At1g72880 AT1G72880 protein, Arabidopsis thaliana

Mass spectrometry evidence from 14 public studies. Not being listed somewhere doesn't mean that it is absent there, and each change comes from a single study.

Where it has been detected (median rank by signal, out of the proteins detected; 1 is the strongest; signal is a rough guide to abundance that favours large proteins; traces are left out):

leaf | #1500 of 2900 (2 studies, 1400 to 1600)
rosette | #1500 of 2500 (1 study)
seedling | #2600 of 5400 (6 studies, 2300 to 3100)
whole plant | #2500 of 4900 (3 studies, 2100 to 3500)
seed | #4500 of 7800 (1 study)

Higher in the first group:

carbon starvation vs control with carbon, in atg5 knockout — Arabidopsis thaliana plants — 1.5-fold (n=4)

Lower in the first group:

nitrogen starvation vs control with nitrogen — Arabidopsis thaliana Col-0 plants — 1.5-fold (n=4)

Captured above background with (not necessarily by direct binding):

BIN2-YFP-TurboID vs YFP-YFP-TurboID proximity labeling — transgenic Arabidopsis thaliana seedlings expressing TurboID fusions, grown 16 days on 14N or 15N medium — 6.4-fold (n=2)